# PC O-35:9

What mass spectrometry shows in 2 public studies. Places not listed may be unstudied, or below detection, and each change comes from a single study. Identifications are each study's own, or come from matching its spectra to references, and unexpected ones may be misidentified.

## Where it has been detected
- HCT116 spheroids (Homo sapiens)	1 study
- HT-29 spheroids (Homo sapiens)	1 study
- lung (Mus musculus)	1 study